# cct-1, T-complex protein 1 subunit alpha in Caenorhabditis elegans [P41988]

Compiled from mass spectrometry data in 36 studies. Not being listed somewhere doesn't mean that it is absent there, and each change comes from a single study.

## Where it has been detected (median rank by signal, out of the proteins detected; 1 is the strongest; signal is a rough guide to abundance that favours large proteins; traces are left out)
young adult  #140 of 3000 (4 studies, 77 to 550)
embryo  #110 of 1900 (1 study)
whole animal  #210 of 4300 (5 studies, 120 to 280)
gonad  #180 of 2500 (1 study)
whole body  #280 of 4900 (10 studies, middle half 220 to 330)
L4 larva  #270 of 3800 (2 studies, 260 to 290)
larva  #280 of 3300 (1 study)
dauer larva  #300 of 3100 (1 study)
whole organism  #340 of 3800 (7 studies, 200 to 480)
germline  #200 of 720 (1 study)
adult worm  #380 of 2100 (1 study)
gravid adult  #580 of 3400 (1 study)
whole worm  #440 of 1400 (1 study)
intestine  #560 of 2100 (1 study)

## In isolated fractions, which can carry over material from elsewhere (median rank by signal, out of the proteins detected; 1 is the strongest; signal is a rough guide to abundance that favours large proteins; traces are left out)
whole animal, insoluble fraction  #220 of 3900 (1 study)
whole-animal lysate, insoluble fraction  #180 of 2700 (1 study)
L4 larva, mitochondria  #280 of 5900 (1 study)
whole animal, polysomes  #280 of 2900 (1 study)
whole-animal lysate, soluble fraction  #350 of 4000 (1 study)

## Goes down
adult day 10 vs adult day 1 [single whole adult Caenorhabditis elegans worms]: 1.8× (n=10)
adult day 5 vs adult day 1 [single whole adult Caenorhabditis elegans worms]: 1.7× (n=11)
day 6 vs day 0, wild type [insoluble protein aggregates from Caenorhabditis elegans]: 2× (n=3)
adult day 12 vs adult day 2, both control RNAi [whole adult Caenorhabditis elegans worms fed E. coli HT115]: 1.6× (n=5)

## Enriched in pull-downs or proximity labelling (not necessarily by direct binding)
TurboID::NPP-14 pull-down vs TurboID::PIE-1 3'UTR control [TurboID proximity-labelling pull-downs from adult Caenorhabditis elegans]: 2.4× (n=3)

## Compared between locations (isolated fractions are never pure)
gonad vs intestine, single-worm tissue [Caenorhabditis elegans]: 3.6× higher (n=6)
gonad vs intestine, tissue pooled from five worms [Caenorhabditis elegans]: 2.4× higher (n=4)
gonad vs intestine [Caenorhabditis elegans]: 4.4× higher (n=3)